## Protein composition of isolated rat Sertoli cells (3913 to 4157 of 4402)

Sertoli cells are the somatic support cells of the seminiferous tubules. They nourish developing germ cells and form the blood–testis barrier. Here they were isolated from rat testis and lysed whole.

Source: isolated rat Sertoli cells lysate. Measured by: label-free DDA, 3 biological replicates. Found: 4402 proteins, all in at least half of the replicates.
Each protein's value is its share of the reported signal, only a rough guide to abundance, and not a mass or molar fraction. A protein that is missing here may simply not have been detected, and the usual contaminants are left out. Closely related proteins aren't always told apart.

| symbol | name | abundance (ppm) |
| --- | --- | --- |
| Zranb2 | Zinc finger Ran-binding domain-containing protein 2 | 3.3 |
| Rabgap1 | G protein-coupled receptor 21 (Predicted), isoform CRA_a | 3.3 |
| Uros | RCG47444, isoform CRA_a | 3.3 |
| Dhh | Hedgehog protein | 3.2 |
| Nadk2 | NAD kinase 2, mitochondrial | 3.2 |
| Efhc1 | EF-hand domain-containing 1 | 3.2 |
| Thoc3 | THO complex 3 | 3.2 |
| Fhl3 | Four and a half LIM domains 3 | 3.2 |
| Adam6 | A disintegrin and metallopeptidase domain 6 | 3.2 |
| Cdk4 | Cyclin-dependent kinase 4 | 3.2 |
| Cc2d1b | Coiled-coil and C2 domain-containing protein 1B | 3.2 |
| Hsf5 | Heat shock transcription factor 5 | 3.2 |
| Dnttip2 | Deoxynucleotidyltransferase, terminal,-interacting protein 2 | 3.2 |
| Rps12l7 | 40S ribosomal protein S12 | 3.1 |
| Crabp2 | Cellular retinoic acid-binding protein 2 | 3.1 |
| Tesmin | Tesmin | 3.1 |
| Exosc6 | Exosome component 6 | 3.1 |
| Map7 | Microtubule-associated protein 7 | 3.1 |
| Abca17 | ATP-binding cassette sub-family A member 17 | 3.1 |
| Afap1 | Actin filament-associated protein 1 | 3.1 |
| Rpl27a | Large ribosomal subunit protein uL15 | 3.1 |
| Pla2g6 | 85/88 kDa calcium-independent phospholipase A2 | 3.1 |
| Metap1 | Methionine aminopeptidase | 3.1 |
| Spats2l | SPATS2-like protein | 3 |
| Myl9 | Myl9 protein | 3 |
| Rbm28 | RNA binding motif protein 28 (Predicted), isoform CRA_b | 3 |
| Usp34 | Ubiquitin-specific peptidase 34 | 3 |
| Mfsd10 | Major facilitator superfamily domain-containing 10 | 3 |
| Vars2 | Valine--tRNA ligase, mitochondrial | 3 |
| Wdr34 | WD repeat domain 34 | 3 |
| Card6 | Caspase recruitment domain family, member 6 | 3 |
| Rsph1 | Radial spoke head 1 homolog | 3 |
| Kmt2d | Lysine methyltransferase 2D | 3 |
| Pkmyt1 | Pkmyt1 protein | 3 |
| Phf5a | PHD finger protein 5A | 3 |
| Ankmy2 | Ankyrin repeat and MYND domain-containing 2 | 3 |
| Phf14 | PHD finger protein 14 | 3 |
| Snx4 | Snx4 protein | 3 |
| Pef1 | Peflin | 3 |
| Tdrd3 | Tudor domain-containing protein 3 | 3 |
| Fen1 | Flap endonuclease 1 | 2.9 |
| LOC100362109 | Uncharacterized protein | 2.9 |
| Mrpl41 | Large ribosomal subunit protein mL41 | 2.9 |
| Hspb11 | Heat shock protein family B (small), member 11 | 2.9 |
| Ahdc1 | AT hook, DNA-binding motif,-containing 1 | 2.9 |
| Gtf3c4 | General transcription factor IIIC subunit 4 | 2.9 |
| Pbxip1 | Pre-B-cell leukemia transcription factor-interacting protein 1 | 2.9 |
| Baiap3 | BAI1-associated protein 3 | 2.9 |
| Supt4h1 | Transcription elongation factor SPT4 | 2.9 |
| Kdm2a | F-box and leucine-rich repeat protein 11 (Predicted) | 2.9 |
| Nubp1 | Cytosolic Fe-S cluster assembly factor NUBP1 | 2.9 |
| Mrpl23 | Large ribosomal subunit protein uL23m | 2.9 |
| Nipsnap3a | Nipsnap homolog 3A (C. elegans) | 2.9 |
| Ccp110 | Centriolar coiled-coil protein 110 | 2.9 |
| Tomm20 | Mitochondrial import receptor subunit TOM20 homolog | 2.9 |
| Mical3 | Microtubule-associated monooxygenase, calponin and LIM domain-containing 3 | 2.9 |
| Ttc25 | Outer dynein arm-docking complex subunit 4 | 2.9 |
| Cxxc1 | CXXC finger 1 (PHD domain) | 2.9 |
| Srpk2 | SRSF protein kinase 2 | 2.9 |
| Cct8l1 | Chaperonin-containing TCP1, subunit 8 (theta)-like 1 | 2.9 |
| Gpsm1 | G-protein signalling modulator 1 (AGS3-like, C. elegans), isoform CRA_c | 2.9 |
| Kif23 | Kinesin-like protein | 2.8 |
| Dnajc25 | DnaJ homolog subfamily C member 25 | 2.8 |
| Dnaaf3 | Dynein assembly factor 3, axonemal | 2.8 |
| Slc25a51 | Mitochondrial nicotinamide adenine dinucleotide transporter SLC25A51 | 2.8 |
| Ankrd28 | Ankyrin repeat domain 28 | 2.8 |
| Cfap52 | WDR16-like protein | 2.8 |
| Cetn4 | Centrin 4 | 2.8 |
| Pnma1 | Paraneoplastic antigen Ma1 homolog | 2.8 |
| Mrpl50 | Mitochondrial ribosomal protein L50 | 2.8 |
| Kdm5b | Lysine demethylase 5B | 2.8 |
| LOC102551929 | Melanoma-associated antigen G1-like | 2.8 |
| LOC100911840 | DNA-directed RNA polymerases I, II, and III subunit RPABC5-like | 2.8 |
| Inpp5b | Inositol polyphosphate-5-phosphatase B | 2.8 |
| Dhx58 | DEXH-box helicase 58 | 2.8 |
| Derl1 | Derlin | 2.8 |
| Isy1 | Pre-mRNA-splicing factor ISY1 homolog | 2.8 |
| Nebl |  | 2.8 |
| RGD1559904 | Similar to mKIAA1429 protein | 2.8 |
| Ints4 | Integrator complex subunit 4 | 2.8 |
| Glmn | FKBP-associated protein, isoform CRA_a | 2.8 |
| Tmem5 | Transmembrane protein 5 | 2.7 |
| Gtf2h4 | General transcription factor IIH subunit 4 | 2.7 |
| Prpf38a | PRP38 pre-mRNA processing factor 38 (Yeast) domain containing A (Predicted), isoform CRA_b | 2.7 |
| Smim26 | Small integral membrane protein 26 | 2.7 |
| Mrpl55 | Mitochondrial ribosomal protein L55 | 2.7 |
| Fhod1 | Formin homology 2 domain-containing 1 | 2.7 |
| Il4i1 | Amine oxidase | 2.7 |
| Ccdc13 | Coiled-coil domain-containing 13 | 2.7 |
| Rps29 | Small ribosomal subunit protein uS14 | 2.7 |
| Dync1i1 | Dynein cytoplasmic 1 intermediate chain 1, isoform CRA_a | 2.7 |
| Cep55 | Centrosomal protein of 55 kDa | 2.6 |
| MGC114483 | Similar to MAGEB3 | 2.6 |
| Exd2 | Exdl2 protein | 2.6 |
| Rsl1d1l1 | Ribosomal L1 domain-containing protein 1 | 2.6 |
| Sh3bgrl | SH3 domain-binding glutamic acid-rich-like protein | 2.6 |
| Spag6 | Sperm associated antigen 6 (Predicted) | 2.6 |
| Fbxo36 | F-box only protein 36 (Predicted), isoform CRA_a | 2.6 |
| Mrpl18 | Mitochondrial ribosomal protein L18 | 2.6 |
| Akap8l | A-kinase-anchoring protein 8-like | 2.6 |
| Smyd4 | SET and MYND domain containing 4 (Predicted) | 2.6 |
| Brat1 | BRCA1-associated ATM activator 1 | 2.6 |
| Sf3b5 | Splicing factor 3B subunit 5 | 2.6 |
| Armc4 | Armadillo repeat-containing 4 | 2.6 |
| Hmgn2 | Non-histone chromosomal protein HMG-17 | 2.6 |
| Gdpd1 | Glycerophosphodiester phosphodiesterase domain-containing protein 1 | 2.6 |
| Igf2bp3 | Insulin-like growth factor 2 mRNA-binding protein 3 | 2.6 |
| Cmss1 | Protein CMSS1 | 2.6 |
| Tia1 | RCG56007, isoform CRA_c | 2.6 |
| Trim27 | Trim27 protein | 2.6 |
| Ppp4r4 | Protein phosphatase 4, regulatory subunit 4 | 2.6 |
| Ift57 | Intraflagellar transport 57 | 2.6 |
| Ccdc65 | Coiled-coil domain-containing protein 65 | 2.5 |
| Sco1 | Sco1 protein | 2.5 |
| LOC102550841 | Sperm associated antigen 16 | 2.5 |
| Snx9 | Sorting nexin | 2.5 |
| Magi3 | Membrane-associated guanylate kinase, WW and PDZ domain-containing protein 3 | 2.5 |
| Fam221a | Protein FAM221A | 2.5 |
| Ciao1 | Probable cytosolic iron-sulfur protein assembly protein CIAO1 | 2.5 |
| Irf2bp1 | Interferon regulatory factor 2 binding protein 1 (Predicted) | 2.5 |
| Mgst2 | Microsomal glutathione S-transferase 2 | 2.5 |
| Gtf2h2 | General transcription factor IIH subunit 2 | 2.5 |
| Atg5 | Autophagy protein 5 | 2.5 |
| Pum1 | Pumilio RNA-binding family member 1 | 2.5 |
| Slirp | RCG20695, isoform CRA_b | 2.5 |
| Cdk11b | Cyclin-dependent kinase 11B | 2.5 |
| Ss18l1 | Calcium-responsive transcription coactivator | 2.5 |
| Rbm4b | RNA-binding protein 4B | 2.5 |
| Mink1 | Misshapen-like kinase 1 | 2.5 |
| Fahd1 | Oxaloacetate tautomerase FAHD1, mitochondrial | 2.5 |
| R3hcc1 | R3H domain and coiled-coil-containing 1 | 2.5 |
| Ppp1r11 | E3 ubiquitin-protein ligase PPP1R11 | 2.5 |
| Paxbp1 | PAX3 and PAX7-binding protein 1 | 2.5 |
| Ces1d | Carboxylic ester hydrolase | 2.5 |
| Mgat2 | Alpha-1,6-mannosyl-glycoprotein 2-beta-N-acetylglucosaminyltransferase | 2.5 |
| RGD1307595 | Enhancer of rudimentary homolog | 2.5 |
| Ppp1r12b | Protein phosphatase 1 regulatory subunit | 2.5 |
| Ints9 | Integrator complex subunit 9 | 2.4 |
| Rngtt | mRNA-capping enzyme | 2.4 |
| Mrpl47 | Mitochondrial ribosomal protein L47 | 2.4 |
| Actr6 | ARP6 actin-related protein 6 homolog | 2.4 |
| Bcs1l | BCS1 homolog, ubiquinol-cytochrome c reductase complex chaperone | 2.4 |
| Sept6 | Septin 6 | 2.4 |
| Tdrd5 | Tudor domain-containing protein 5 | 2.4 |
| Hspb9 | Heat shock protein family B (small) member 9 | 2.4 |
| Wrb | Tail-anchored protein insertion receptor WRB | 2.4 |
| Trir | Telomerase RNA component interacting RNase | 2.4 |
| Pfn3 | Profilin-3 | 2.4 |
| Rab43 | Ras-related protein Rab-43 | 2.4 |
| Plgrkt | Plasminogen receptor (KT) | 2.4 |
| Rbm4 | RCG48334, isoform CRA_b | 2.4 |
| Mrpl49 | Large ribosomal subunit protein mL49 | 2.4 |
| Galnt12 | Polypeptide N-acetylgalactosaminyltransferase | 2.4 |
| Brd8 | Bromodomain-containing 8 | 2.4 |
| Commd5 | COMM domain-containing protein 5 | 2.4 |
| Rrp12 | Ribosomal RNA-processing 12 homolog | 2.4 |
| Fam162a | Protein FAM162A | 2.4 |
| Tlk2 | Tousled-like kinase 2 | 2.4 |
| Hs2st1 | Heparan sulfate 2-O-sulfotransferase 1 | 2.4 |
| Usp11 | Ubiquitin carboxyl-terminal hydrolase 11 | 2.4 |
| Stk25 | Serine/threonine kinase 25 | 2.4 |
| Htatsf1 | HIV TAT specific factor 1 (Predicted) | 2.3 |
| Rrp9 | RNA, U3 small nucleolar interacting protein 2 (Predicted), isoform CRA_a | 2.3 |
| Rbfox2 | RNA binding protein fox-1 homolog 2 | 2.3 |
| Tbc1d1 | TBC1 domain family member 1 | 2.3 |
| Bckdk | [3-methyl-2-oxobutanoate dehydrogenase [lipoamide]] kinase, mitochondrial | 2.3 |
| LOC100910540 | 7SK snRNA methylphosphate-capping enzyme-like | 2.3 |
| Mum1 | PWWP domain-containing protein MUM1 | 2.3 |
| Ubr7 | Ubiquitin protein ligase E3 component n-recognin 7 (putative) | 2.3 |
| Dhx37 | DEAH-box helicase 37 | 2.3 |
| Utp20 | UTP20 small subunit processome component | 2.3 |
| Dhx16 | DEAD/H (Asp-Glu-Ala-Asp/His) box polypeptide 16 | 2.3 |
| Iqce | IQ motif-containing E | 2.3 |
| Flad1 | Flavin adenine dinucleotide synthetase 1 | 2.3 |
| Atxn3 | Ataxin-3 | 2.3 |
| LOC100362432 | Mitochondrial import inner membrane translocase subunit TIM23 | 2.3 |
| Sdf2l1 | Stromal cell-derived factor 2-like 1 | 2.3 |
| Haus5 | HAUS augmin-like complex, subunit 5 | 2.3 |
| Tesb | Tesb protein | 2.3 |
| Dnah6 | Dynein, axonemal, heavy chain 6 | 2.2 |
| Cetn3 | Centrin 3 | 2.2 |
| Camk2b | Calcium/calmodulin-dependent protein kinase type II subunit beta | 2.2 |
| Ift172 | Intraflagellar transport protein 172 homolog | 2.2 |
| Naf1 | H/ACA ribonucleoprotein complex non-core subunit NAF1 | 2.2 |
| Trim24 | Trim24 protein | 2.2 |
| Numbl | Numb-like protein | 2.2 |
| Zfp362 | Similar to Cas-associated zinc finger protein (Predicted), isoform CRA_b | 2.2 |
| Smndc1 | Survival of motor neuron-related-splicing factor 30 | 2.2 |
| LOC100910481 | MOSC domain-containing protein 2, mitochondrial-like | 2.2 |
| Camlg | Guided entry of tail-anchored proteins factor CAMLG | 2.2 |
| Prss42 | Protease, serine, 42 | 2.2 |
| Pttg1 | Pituitary tumor-transforming 1, isoform CRA_b | 2.2 |
| Tnrc6b | Trinucleotide repeat-containing 6B | 2.2 |
| Gata6 | Transcription factor GATA-6 | 2.2 |
| Lsm6 | RCG51654, isoform CRA_a | 2.2 |
| Kpna1 | Importin subunit alpha-5 | 2.2 |
| Med24 | Mediator of RNA polymerase II transcription subunit 24 | 2.2 |
| Casc3 | Protein CASC3 | 2.2 |
| Mrps24 | Mitochondrial ribosomal protein S24 | 2.2 |
| RGD1560203 | Ferritin | 2.2 |
| Trmt10c | Mitochondrial ribonuclease P protein 1 | 2.2 |
| Phax | Phosphorylated adapter RNA export protein | 2.2 |
| P3h4 | Endoplasmic reticulum protein SC65 | 2.2 |
| Mfn2 | Mitofusin-2-like | 2.1 |
| Clptm1l | CLPTM1-like | 2.1 |
| Cluap1 | Clusterin-associated protein 1 | 2.1 |
| Mfap1a | Microfibrillar-associated protein 1A | 2.1 |
| Exoc2 | Exocyst complex component 2 | 2.1 |
| Lgals8 | Galectin | 2.1 |
| Cyhr1 | Cysteine and histidine-rich protein 1 | 2.1 |
| Sntb1 | Syntrophin, basic 1 (Predicted) | 2.1 |
| Cul7 | Cullin-7 | 2.1 |
| Naalad2 | N-acetylated alpha-linked acidic dipeptidase 2 | 2.1 |
| Brd2 | Bromodomain-containing protein 2 | 2.1 |
| U2af1 | RCG60540, isoform CRA_a | 2.1 |
| Mrps18b | Mitochondrial ribosomal protein S18B | 2.1 |
| Ngdn | Neuroguidin | 2.1 |
| Tcf20 | Transcription factor 20 | 2.1 |
| Fam20b | FAM20B, glycosaminoglycan xylosylkinase | 2 |
| Higd1a | HIG1 domain family member 1A, mitochondrial | 2 |
| Tcea2 | Transcription elongation factor A protein 2 | 2 |
| Klhl22 | Kelch-like protein 22 | 2 |
| Rab28 | Ras-related protein Rab-28 | 2 |
| Cpsf4 | Cleavage and polyadenylation specificity factor subunit 4 | 2 |
| Helz | Helicase with zinc finger | 2 |
| Tram1 | Translocating chain-associated membrane protein 1 | 2 |
| Espl1 | Extra spindle pole bodies-like 1, separase | 2 |
| Yy1 | Transcription factor YY1 | 2 |
| Tcte1 | T-complex-associated testis expressed 1 (Predicted) | 2 |
| CK070_RAT | Uncharacterized protein C11orf70 homolog | 2 |
| Ppp1r1b | Protein phosphatase 1 regulatory subunit 1B | 2 |
| LOC100910130 | Family with sequence similarity 50, member A | 2 |
| RGD1564534 | Similar to CHCHD4 protein | 2 |
| Uhrf1bp1 | UHRF1-binding protein 1 | 2 |
| Basp1 | Brain acid soluble protein 1 | 2 |
| Ppp6r2 | Protein phosphatase 6, regulatory subunit 2 | 2 |
| Limd2 | LIM domain-containing protein 2 | 2 |
| Kif27 | Kinesin-like protein KIF27 | 2 |
| Rbm5 | RNA-binding protein 5 | 1.9 |
| Phospho2 | Pyridoxal phosphate phosphatase PHOSPHO2 | 1.9 |
| Zfp91 | Zinc finger protein 91 | 1.9 |
| Klhdc4 | Uncharacterized protein | 1.9 |
| Selenos | Ratsg2, isoform CRA_b | 1.9 |
| Znf830 | Zinc finger protein 830 | 1.9 |
| Pcyt1a | Choline-phosphate cytidylyltransferase A | 1.9 |